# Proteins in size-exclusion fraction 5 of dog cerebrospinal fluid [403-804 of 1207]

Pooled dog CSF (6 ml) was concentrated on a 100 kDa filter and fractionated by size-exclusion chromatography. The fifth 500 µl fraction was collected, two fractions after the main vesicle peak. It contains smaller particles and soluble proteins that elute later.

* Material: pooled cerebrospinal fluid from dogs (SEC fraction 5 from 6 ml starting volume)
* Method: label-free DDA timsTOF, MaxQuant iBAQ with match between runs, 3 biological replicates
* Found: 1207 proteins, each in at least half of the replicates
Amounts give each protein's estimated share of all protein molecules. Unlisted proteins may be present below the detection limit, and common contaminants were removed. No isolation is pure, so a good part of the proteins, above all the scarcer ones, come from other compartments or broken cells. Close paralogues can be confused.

rank	symbol	protein name	abundance (ppm)	detected in
403	MGAT5	Alpha-1,6-mannosyl-glycoprotein 6-beta-N-acetylglucosaminyltransferase	86	3/3
404	PCMT1	Protein-L-isoaspartate O-methyltransferase	86	3/3
405	CNTN6	Contactin 6	86	3/3
406	ASAH1	N-acylsphingosine amidohydrolase 1	85	3/3
407	THBS3	Thrombospondin 3	85	3/3
408	MAN2A2	Alpha-mannosidase	83	3/3
409	HEXB	Beta-N-acetylhexosaminidase	83	3/3
410	HTRA1	HtrA serine peptidase 1	83	3/3
411	SNED1	Sushi, nidogen and EGF like domains 1	83	3/3
412	CLEC11A	C-type lectin domain containing 11A	82	3/3
413	FAT2	FAT atypical cadherin 2	81	3/3
414	CHST3	Sulfotransferase	81	3/3
415	NPC2	NPC intracellular cholesterol transporter 2	80	3/3
416	CADM4	Cell adhesion molecule 4	80	3/3
417	CDH5	Cadherin-5	79	3/3
418	PI4K2A	Phosphoglycerate mutase	78	3/3
419	FCMR	Fc fragment of IgM receptor	77	3/3
420	GFRA2	GDNF family receptor alpha-2	77	3/3
421	TUBB	Tubulin beta chain	75	3/3
422	ARMH4	Armadillo like helical domain containing 4	75	3/3
423	ACAN	Aggrecan core protein	74	3/3
424	THBS2	Thrombospondin 2	73	3/3
425	LFNG	LFNG O-fucosylpeptide 3-beta-N-acetylglucosaminyltransferase	73	3/3
426	PKDCC	Protein kinase domain containing, cytoplasmic	73	3/3
427	J9PAX5	Ig-like domain-containing protein	71	3/3
428	ARF3	Uncharacterized protein	71	3/3
429	TAGLN	Transgelin	70	3/3
430	CADM1	Cell adhesion molecule 1	70	3/3
431	CUTA	CutA divalent cation tolerance homolog	69	3/3
432	MCAM	Uncharacterized protein	69	3/3
433	GNPTG	N-acetylglucosamine-1-phosphate transferase subunit gamma	69	3/3
434	RARRES2	Chemerin	69	3/3
435	A0A5F4C019	Uncharacterized protein	68	2/3
436	A0A5F4BTM1	Ig-like domain-containing protein	68	3/3
437	YWHAZ	14_3_3 domain-containing protein	68	3/3
438	MAN1C1	alpha-1,2-Mannosidase	67	3/3
439	ATP1A1	Sodium/potassium-transporting ATPase subunit alpha-1	67	3/3
440	NRXN1	Uncharacterized protein	67	3/3
441	J9NYY8	Ig-like domain-containing protein	67	3/3
442	PSMA7	Proteasome 20S subunit alpha 7	66	3/3
443	THBS1	Thrombospondin 1	65	3/3
444	HSPA13	Heat shock 70 kDa protein 13	65	3/3
445	PLOD2	Procollagen-lysine,2-oxoglutarate 5-dioxygenase 2	65	3/3
446	TINAGL1	Tubulointerstitial nephritis antigen like 1	65	3/3
447	SCRG1	Stimulator of chondrogenesis 1	64	3/3
448	DNER	Delta/notch like EGF repeat containing	64	3/3
449	LOC480601	SCY domain-containing protein	64	3/3
450	F13A1	Coagulation factor XIII A chain	64	3/3
451	S100B	Protein S100	63	3/3
452	GP1BA	Platelet glycoprotein Ib alpha chain	63	3/3
453	CTSF	Cathepsin F	63	3/3
454	FOLR1	Folate_rec domain-containing protein	62	3/3
455	GNB1	Guanine nucleotide-binding protein G(I)/G(S)/G(T) subunit beta-1	61	3/3
456	CPE	Carboxypeptidase E	61	3/3
457	Q2EG92	Lubricin	61	3/3
458	ARHGDIA	Rho GDP dissociation inhibitor alpha	61	3/3
459	GBA	Glucosylceramidase	61	3/3
460	SFRP1	Secreted frizzled-related protein 1	61	3/3
461	VGF	VGF nerve growth factor inducible	61	3/3
462	IDUA	Alpha-L-iduronidase	60	3/3
463	J9NWJ5	Thioredoxin	59	3/3
464	PRDX2	Peroxiredoxin 2	59	3/3
465	CPN1	Carboxypeptidase N subunit 1	59	3/3
466	RGMA	Repulsive guidance molecule BMP co-receptor a	58	3/3
467	CTHRC1	Collagen triple helix repeat containing 1	58	2/3
468	MFRP	Uncharacterized protein	56	3/3
469	A0A5F4D572	Ig-like domain-containing protein	56	3/3
470	ANGPTL1	Angiopoietin like 1	56	3/3
471	A0A5F4CHU8	Ig-like domain-containing protein	56	3/3
472	OMG	Oligodendrocyte myelin glycoprotein	56	3/3
473	FSTL3	Follistatin like 3	56	3/3
474	SEMA7A	Semaphorin 7A	55	3/3
475	SDF4	45 kDa calcium-binding protein	55	3/3
476	PDGFRB	Platelet-derived growth factor receptor beta	55	3/3
477	ST14	ST14 transmembrane serine protease matriptase	55	3/3
478	CSF1R	Receptor protein-tyrosine kinase	55	3/3
479	CXCL16	C-X-C motif chemokine 16	55	3/3
480	IFT88	Intraflagellar transport 88	55	3/3
481	BASP1	Brain abundant membrane attached signal protein 1	54	3/3
482	MINPP1	Multiple inositol-polyphosphate phosphatase 1	54	3/3
483	CD44	CD44 antigen	53	3/3
484	SLC3A2	Solute carrier family 3 member 2	53	3/3
485	PSMA1	Proteasome subunit alpha type	53	3/3
486	F13B	Coagulation factor XIII B chain	53	3/3
487	BPI	Bactericidal permeability-increasing protein	53	3/3
488	CBLN1	Cerebellin 1 precursor	53	3/3
489	FREM2	FRAS1 related extracellular matrix 2	53	3/3
490	SORCS1	Sortilin related VPS10 domain containing receptor 1	53	3/3
491	LMAN2	Vesicular integral-membrane protein VIP36	52	3/3
492	TPP1	Tripeptidyl-peptidase 1	52	3/3
493	PLD3	Phospholipase D family member 3	52	3/3
494	A0A5F4DC46	Endostatin domain-containing protein	52	3/3
495	UBA52	Ubiquitin-ribosomal protein eL40 fusion protein	52	3/3
496	ANGPTL2	Angiopoietin like 2	51	3/3
497	PSMB4	Proteasome subunit beta	51	3/3
498	PEPD	Peptidase D	51	3/3
499	F1PKN5	Ig-like domain-containing protein	51	3/3
500	OLFM1	Olfactomedin 1	51	3/3
501	RAB11A	Ras-related protein Rab-11A	51	3/3
502	PIGR	Polymeric immunoglobulin receptor	50	3/3
503	IL6ST	Interleukin 6 signal transducer	50	3/3
504	NPTX2	Neuronal pentraxin 2	50	3/3
505	CD93	CD93 molecule	50	3/3
506	CDH11	Cadherin 11	50	3/3
507	MATN4	Matrilin 4	49	3/3
508	PRDX6	Peroxiredoxin-6	49	3/3
509	FAM20A	FAM20A golgi associated secretory pathway pseudokinase	49	3/3
510	ENPP6	Choline-specific glycerophosphodiester phosphodiesterase	49	3/3
511	F9	Coagulation factor IX	49	3/3
512	LOC485469	Uncharacterized protein	48	3/3
513	J9NZT2	Ig-like domain-containing protein	48	3/3
514	NEGR1	Neuronal growth regulator 1	48	3/3
515	PROC	Vitamin K-dependent protein C	48	3/3
516	CKB	Creatine kinase B-type	48	3/3
517	ENTPD6	Ectonucleoside triphosphate diphosphohydrolase 6	48	3/3
518	SIL1	SIL1 nucleotide exchange factor	48	3/3
519	OPCML	Opioid binding protein/cell adhesion molecule like	47	3/3
520	CKMT1A	Creatine kinase	47	3/3
521	XYLT1	Xylosyltransferase 1	47	3/3
522	ELOB	Elongin B	47	3/3
523	ANTXR1	ANTXR cell adhesion molecule 1	47	3/3
524	KCTD12	Potassium channel tetramerization domain containing 12	46	3/3
525	LTBP2	Latent transforming growth factor beta binding protein 2	46	3/3
526	STAB1	Stabilin 1	46	3/3
527	ADPGK	ADP dependent glucokinase	45	3/3
528	CADM3	Cell adhesion molecule 3	45	3/3
529	MANSC1	MANSC domain containing 1	45	3/3
530	RCN1	Reticulocalbin 1	44	3/3
531	BMP6	Bone morphogenetic protein 6	44	3/3
532	ITIH3	Uncharacterized protein	44	3/3
533	ADAM15	ADAM metallopeptidase domain 15	44	3/3
534	LOC102151751	IGv domain-containing protein	44	3/3
535	PLXNB1	Plexin B1	44	3/3
536	CHI3L1	Chitinase-3-like protein 1	44	3/3
537	FSTL4	Follistatin like 4	44	3/3
538	GPM6A	Glycoprotein M6A	44	3/3
539	F1PP29	Uncharacterized protein	44	3/3
540	MEGF10	Multiple EGF like domains 10	44	3/3
541	LDHA	L-lactate dehydrogenase	43	3/3
542	ANPEP	Aminopeptidase N	43	3/3
543	MAN2A1	Alpha-mannosidase	42	3/3
544	LYN	Tyrosine-protein kinase	42	3/3
545	BCAM	Basal cell adhesion molecule	42	3/3
546	SELENOM	Sep15_SelM domain-containing protein	42	3/3
547	PCDHGB5	Protocadherin gamma subfamily B, 5	42	3/3
548	FSTL5	Follistatin like 5	42	3/3
549	PSMA3	Proteasome subunit alpha type	42	3/3
550	GALNT15	Polypeptide N-acetylgalactosaminyltransferase	42	3/3
551	CTSA	Carboxypeptidase	42	3/3
552	F1PHL7	IGv domain-containing protein	41	3/3
553	POSTN	Periostin	41	3/3
554	HYOU1	Hypoxia up-regulated 1	41	3/3
555	ST8SIA5	ST8 alpha-N-acetyl-neuraminide alpha-2,8-sialyltransferase 5	41	3/3
556	TNFSF13	TNF superfamily member 13	41	3/3
557	FAT1	FAT atypical cadherin 1	40	3/3
558	F10	Coagulation factor X	40	3/3
559	SLC38A10	Solute carrier family 38 member 10	40	3/3
560	MAN1A1	alpha-1,2-Mannosidase	40	3/3
561	ABI3BP	ABI family member 3 binding protein	40	3/3
562	MOG	Myelin oligodendrocyte glycoprotein	40	3/3
563	ATP2B2	Calcium-transporting ATPase	40	3/3
564	PCDHGC3	Uncharacterized protein	39	3/3
565	CEL	Carboxyl ester lipase	39	3/3
566	TWSG1	Twisted gastrulation BMP signaling modulator 1	39	3/3
567	L1CAM	L1 cell adhesion molecule	39	3/3
568	GPC1	Glypican-1	39	3/3
569	HS6ST1	Heparan-sulfate 6-O-sulfotransferase	38	3/3
570	NPTXR	Uncharacterized protein	38	3/3
571	ICAM3	Uncharacterized protein	38	3/3
572	HSP90AA1	Heat shock protein 90 alpha family class A member 1	38	3/3
573	PEBP1	Phosphatidylethanolamine-binding protein 1	38	3/3
574	H1-0	H1.0 linker histone	38	3/3
575	ARSA	Arylsulfatase A	37	3/3
576	CHRDL1	Chordin like 1	37	3/3
577	RFNG	RFNG O-fucosylpeptide 3-beta-N-acetylglucosaminyltransferase	37	3/3
578	WNT4	Protein Wnt	37	3/3
579	PTPRR	Protein-tyrosine-phosphatase	37	3/3
580	B3GAT3	Galactosylgalactosylxylosylprotein 3-beta-glucuronosyltransferase	36	3/3
581	YWHAQ	14-3-3 protein theta	36	3/3
582	MFNG	O-fucosylpeptide 3-beta-N-acetylglucosaminyltransferase	36	3/3
583	RAB7A	Ras-related protein Rab-7a	36	3/3
584	A0A5F4CNN7	Ig-like domain-containing protein	36	2/3
585	COL2A1	Type IIA procollagen	35	3/3
586	CFL1	Cofilin, non-muscle isoform	35	3/3
587	RDX	Radixin	35	3/3
588	MVP	Major vault protein	35	3/3
589	STC2	Stanniocalcin 2	34	3/3
590	A0A5F4BSL9	Uncharacterized protein	34	2/3
591	B3GNT2	Hexosyltransferase	34	3/3
592	LCP1	Lymphocyte cytosolic protein 1	34	3/3
593	PODXL2	Endoglycan	34	3/3
594	BSG	Basigin	34	3/3
595	RLBP1	Retinaldehyde binding protein 1	33	3/3
596	NBL1	NBL1, DAN family BMP antagonist	33	3/3
597	CLIC1	Chloride intracellular channel protein	33	3/3
598	GSTM3	Glutathione S-transferase	33	3/3
599	CLTC	Clathrin heavy chain	33	3/3
600	NRXN2	Neurexin 2	33	3/3
601	MSTN	Growth/differentiation factor 8	32	3/3
602	CNTN4	Contactin 4	32	3/3
603	A0A5F4CA42	Ig-like domain-containing protein	32	3/3
604	DBI	Acyl-CoA-binding protein	32	3/3
605	TRH	Pro-thyrotropin-releasing hormone	32	3/3
606	MELTF	Melanotransferrin	32	3/3
607	CTSS	Cathepsin S	32	3/3
608	GYG1	Glycogenin 1	32	3/3
609	MYH11	Myosin heavy chain 11	32	3/3
610	CAMK2D	Calcium/calmodulin-dependent protein kinase	32	3/3
611	SDCBP	Uncharacterized protein	32	3/3
612	NLGN2	Neuroligin 2	31	3/3
613	SPON1	F-spondin	31	3/3
614	HYAL1	Hyaluronidase	31	3/3
615	GAP43	Axonal membrane protein GAP-43	31	3/3
616	LAMA1	Laminin subunit alpha 1	31	3/3
617	SERPINA11	Serpin family A member 11	31	3/3
618	PODN	Podocan	31	3/3
619	VASN	Vasorin	31	3/3
620	GPR37	G protein-coupled receptor 37	31	2/3
621	ITGB2	Integrin beta	30	3/3
622	ITM2C	Integral membrane protein 2	30	3/3
623	CLSTN3	Calsyntenin 3	30	3/3
624	DYNLL2	Dynein light chain	30	3/3
625	GRN	Granulin precursor	30	3/3
626	COL14A1	Collagen type XIV alpha 1 chain	30	3/3
627	ATRN	Attractin	30	3/3
628	LPL	Lipoprotein lipase	30	3/3
629	VCP	15S Mg(2+)-ATPase p97 subunit	29	3/3
630	LOC489707	Sulfotransferase	29	3/3
631	CAMK2A	Calcium/calmodulin-dependent protein kinase	29	3/3
632	ANXA5	Annexin	29	3/3
633	PTPRD	Protein-tyrosine-phosphatase	28	3/3
634	PGK1	Phosphoglycerate kinase	28	3/3
635	PTPRS	Protein-tyrosine-phosphatase	28	3/3
636	CGREF1	Uncharacterized protein	28	3/3
637	PDIA6	Protein disulfide-isomerase A6	28	3/3
638	DHH	Desert hedgehog signaling molecule	28	3/3
639	TKT	Transketolase	28	3/3
640	COL15A1	Collagen type XV alpha 1 chain	28	3/3
641	PTPRG	Protein-tyrosine-phosphatase	28	3/3
642	MAMDC2	MAM domain containing 2	28	3/3
643	MGAT1	Alpha-1,3-mannosyl-glycoprotein 2-beta-N-acetylglucosaminyltransferase	27	3/3
644	PCDH1	Protocadherin 1	27	3/3
645	TIMP-3	Metalloproteinase inhibitor 3	27	3/3
646	VAT1	Vesicle amine transport 1	27	3/3
647	PRKCSH	Glucosidase 2 subunit beta	27	3/3
648	CPXM2	Carboxypeptidase X, M14 family member 2	27	3/3
649	NTRK2	Neurotrophic receptor tyrosine kinase 2	27	3/3
650	EPHA4	Receptor protein-tyrosine kinase	26	3/3
651	LAMP2	Lysosomal associated membrane protein 2	26	2/3
652	TREM2	Triggering receptor expressed on myeloid cells 2	25	3/3
653	FLNA	Filamin A	25	3/3
654	BTBD17	BTB domain containing 17	25	3/3
655	PRCP	Prolylcarboxypeptidase	25	3/3
656	ANXA7	Annexin	25	2/3
657	CPD	Carboxypeptidase D	25	3/3
658	ATP1B1	Sodium/potassium-transporting ATPase subunit beta	25	3/3
659	LAMP1	Lysosomal associated membrane protein 1	25	3/3
660	PRDX3	Thioredoxin domain-containing protein	25	3/3
661	PROCR	Endothelial protein C receptor	25	3/3
662	JAG1	Delta-like protein	25	3/3
663	A0A5F4CSP7	Ig-like domain-containing protein	25	2/3
664	FABP5	Uncharacterized protein	24	3/3
665	IDS	Iduronate 2-sulfatase	24	3/3
666	LAP3	Cysteinylglycine-S-conjugate dipeptidase	24	3/3
667	GNPDA2	Glucosamine-6-phosphate isomerase	24	3/3
668	VCL	Metavinculin	24	3/3
669	NDRG2	Protein NDRG2	23	3/3
670	PSMB6	Proteasome subunit beta	23	3/3
671	CRISP2	Cysteine rich secretory protein 2	23	3/3
672	MOXD1	Monooxygenase DBH like 1	23	3/3
673	UBA1	Ubiquitin-activating enzyme E1	23	3/3
674	ANXA2	Annexin A2	23	3/3
675	ADGRL1	Adhesion G protein-coupled receptor L1	23	3/3
676	LINGO1	Leucine rich repeat and Ig domain containing 1	23	3/3
677	LMNA	Lamin A/C	23	3/3
678	LIPA	Lipase	23	3/3
679	XXYLT1	Xyloside xylosyltransferase 1	23	3/3
680	LGALS3	Galectin-3	22	3/3
681	ST3GAL6	ST3 beta-galactoside alpha-2,3-sialyltransferase 6	22	3/3
682	SVEP1	Sushi, von Willebrand factor type A, EGF and pentraxin domain containing 1	22	3/3
683	DPP7	Dipeptidyl peptidase 7	22	3/3
684	TGM2	Transglutaminase 2	22	3/3
685	MMP19	Matrix metallopeptidase 19	22	3/3
686	LOX	Lysyl oxidase homolog	22	3/3
687	GFAP	Glial fibrillary acidic protein	22	3/3
688	RECK	Reversion inducing cysteine rich protein with kazal motifs	21	3/3
689	COL28A1	Collagen type XXVIII alpha 1 chain	21	3/3
690	DLA88	DLA class I alpha chain	21	3/3
691	GPC6	Uncharacterized protein	21	3/3
692	NOTCH1	Neurogenic locus notch homolog protein 1	21	3/3
693	RAB5A	Ras-related protein Rab-5A	21	3/3
694	NECTIN1	Nectin cell adhesion molecule 1	21	3/3
695	NAXE	NAD(P)H-hydrate epimerase	21	2/3
696	F1PUV8	Uncharacterized protein	21	3/3
697	SORL1	Low-density lipoprotein receptor relative with 11 ligand-binding repeats	21	3/3
698	GRIA4	Glutamate receptor	21	3/3
699	LOC111090436	Saposin B-type domain-containing protein	20	3/3
700	DSP	Desmoplakin	20	3/3
701	TNFSF12	TNF_2 domain-containing protein	20	3/3
702	KCNJ13	Potassium inwardly rectifying channel subfamily J member 13	20	3/3
703	KIAA1549L	KIAA1549 like	20	3/3
704	sulfo1	Sulfotransferase	20	3/3
705	GALNT10	Polypeptide N-acetylgalactosaminyltransferase	20	3/3
706	RETN	Resistin	20	2/3
707	SEMA6D	Semaphorin 6D	20	3/3
708	MERTK	Receptor protein-tyrosine kinase	20	3/3
709	ESM1	Endothelial cell specific molecule 1	20	3/3
710	LRRC4B	Leucine rich repeat containing 4B	20	3/3
711	ISLR2	Immunoglobulin superfamily containing leucine rich repeat 2	20	3/3
712	PXDN	Peroxidase	20	3/3
713	ITGAM	Integrin subunit alpha M	20	3/3
714	CLSTN2	Calsyntenin 2	19	3/3
715	SCPEP1	Carboxypeptidase	19	3/3
716	CSTB	Cystatin B	19	3/3
717	FCGRT	Fc fragment of IgG receptor and transporter	19	2/3
718	VSTM2A	V-set and transmembrane domain containing 2A	19	3/3
719	LAMC3	Laminin subunit gamma 3	19	3/3
720	DNAJC3	Uncharacterized protein	19	3/3
721	ATP1A4	Sodium/potassium-transporting ATPase subunit alpha	19	3/3
722	GUSB	Beta-glucuronidase	19	3/3
723	GAL3ST4	Galactose-3-O-sulfotransferase 4	19	3/3
724	CNTFR	Ciliary neurotrophic factor receptor subunit alpha	19	3/3
725	DLD	Dihydrolipoyl dehydrogenase, mitochondrial	19	3/3
726	ACE	Angiotensin-converting enzyme	19	3/3
727	GALNT1	Polypeptide N-acetylgalactosaminyltransferase	18	3/3
728	CALM1	Calmodulin 1	18	2/3
729	CAT	Catalase	18	3/3
730	SELL	Selectin L	18	2/3
731	PGLYRP2	Peptidoglycan recognition protein 2	18	3/3
732	BPNT1	3(2), 5-bisphosphate nucleotidase 1	18	3/3
733	ppt1	Palmitoyl-protein hydrolase 1	18	3/3
734	PTN	Pleiotrophin	17	3/3
735	H6PD	Hexose-6-phosphate dehydrogenase/glucose 1-dehydrogenase	17	3/3
736	Q9MZD3	Peptidyl-prolyl cis-trans isomerase	17	3/3
737	HEG1	Heart development protein with EGF like domains 1	17	3/3
738	IGF2R	Insulin like growth factor 2 receptor	17	3/3
739	KIT	Mast/stem cell growth factor receptor Kit	17	3/3
740	NAPA	NSF attachment protein alpha	17	3/3
741	SLITRK1	SLIT and NTRK like family member 1	17	3/3
742	COLEC12	Collectin-12	17	3/3
743	GLDN	Gliomedin	17	3/3
744	GALNT2	Polypeptide N-acetylgalactosaminyltransferase	17	3/3
745	CA4	Carbonic anhydrase	17	3/3
746	GPI	Glucose-6-phosphate isomerase	17	3/3
747	A0A5F4BWC4	Ig-like domain-containing protein	17	2/3
748	ADGRE5	Adhesion G protein-coupled receptor E5	17	3/3
749	DPYSL2	Dihydropyrimidinase-related protein 2	17	3/3
750	PKD1	Polycystin 1	16	3/3
751	SPOCK3	SPARC (osteonectin), cwcv and kazal like domains proteoglycan 3	16	3/3
752	PTPRF	Protein-tyrosine-phosphatase	16	3/3
753	QDPR	Quinoid dihydropteridine reductase	16	3/3
754	A0A5F4CSD5	Ig-like domain-containing protein	16	2/3
755	TIMP1	Metalloproteinase inhibitor 1	16	3/3
756	J9P5C8	Ig-like domain-containing protein	16	2/3
757	PSMA2	Proteasome subunit alpha type	16	3/3
758	MSN	Moesin	16	3/3
759	ADAMTSL2	ADAMTS like 2	16	3/3
760	SLC38A3	Solute carrier family 38 member 3	16	2/3
761	IGLON5	IgLON family member 5	16	3/3
762	SIAE	Sialic acid acetylesterase	16	3/3
763	PSMB7	Proteasome subunit beta	16	3/3
764	ALDH7A1	Aldehyde dehydrogenase (NAD(+))	16	3/3
765	YWHAB	Tyrosine 3-monooxygenase/tryptophan 5-monooxygenase activation protein beta	15	3/3
766	ABHD14B	Abhydrolase domain containing 14B	15	3/3
767	GASK1A	Golgi associated kinase 1A	15	3/3
768	CSRP1	Cysteine and glycine rich protein 1	15	3/3
769	SMCHD1	Structural maintenance of chromosomes flexible hinge domain containing 1	15	3/3
770	POFUT2	Peptide-O-fucosyltransferase	15	3/3
771	CHPF	Hexosyltransferase	15	3/3
772	SHH	Hedgehog protein	15	3/3
773	SFRP4	Secreted frizzled related protein 4	15	2/3
774	H1-4	H1.4 linker histone, cluster member	14	3/3
775	PCYOX1	Prenylcysteine oxidase 1	14	3/3
776	MARCKS	Uncharacterized protein	14	2/3
777	AMH	Muellerian-inhibiting factor	14	3/3
778	LOC609365	Uncharacterized protein	14	3/3
779	GDI1	Rab GDP dissociation inhibitor alpha	14	3/3
780	LGMN	Asparaginyl endopeptidase	14	3/3
781	WNT5A	Protein Wnt	14	3/3
782	COL5A2	Collagen type V alpha 2 chain	14	3/3
783	PLA1A	Phospholipase A1 member A	14	3/3
784	SCG2	Manserin	14	3/3
785	ROBO1	Roundabout guidance receptor 1	14	3/3
786	DNASE2	Deoxyribonuclease II	14	3/3
787	GLB1	Beta-galactosidase	14	3/3
788	P01784	Ig heavy chain V region GOM	14	3/3
789	HMCN1	Hemicentin 1	14	3/3
790	EEF2	Eukaryotic translation elongation factor 2	14	3/3
791	CLPS	Colipase	13	2/3
792	LRRN1	Leucine rich repeat neuronal 1	13	3/3
793	PTPRK	Protein-tyrosine-phosphatase	13	3/3
794	BPNT2	3(2), 5-bisphosphate nucleotidase 2	13	3/3
795	EHD4	EH domain containing 4	13	3/3
796	EZR	Ezrin	13	3/3
797	CRYZ	PKS_ER domain-containing protein	13	3/3
798	MANEAL	Mannosidase endo-alpha like	13	3/3
799	CDH13	Cadherin-13	13	3/3
800	PLAUR	Plasminogen activator, urokinase receptor	13	3/3
801	CRYAB	Alpha(B)-crystallin	13	3/3
802	PCDH9	Protocadherin 9	13	3/3
803	TTC21B	Tetratricopeptide repeat domain 21B	13	2/3
804	CLTA	Clathrin light chain A	13	2/3